# Pseudomonas putida gcdH Glutaryl-CoA dehydrogenase

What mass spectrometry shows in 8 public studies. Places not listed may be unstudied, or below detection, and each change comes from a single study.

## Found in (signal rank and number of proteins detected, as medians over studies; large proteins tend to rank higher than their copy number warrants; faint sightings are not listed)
- cultured cells [no. 1100 of 2400 (6 studies, 470 to 1700)]

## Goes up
- acetate vs glucose as carbon source — Pseudomonas putida KT2440 wild-type strain cultures — quantified only in WT acetate (n=3)
- 24 h vs 8 h in deepwell plates — Pseudomonas putida KT2440 engineered strain 2595 — 4.9-fold (n=3)
- 48 h vs 8 h in deepwell plates — Pseudomonas putida KT2440 engineered strain 2595 — 2.8-fold (n=3)
- 24 h vs 8 h in tubes — Pseudomonas putida KT2440 engineered strain 2595 — quantified only in tube 24 h (n=3)
- 48 h vs 8 h in tubes — Pseudomonas putida KT2440 engineered strain 2595 — quantified only in tube 48 h (n=3)
- acetate vs glucose as sole carbon source — rhamnolipid-producing Pseudomonas putida JAG1 (KT2440 derivative) cells grown in M9 mineral medium — 1.5-fold (n=5)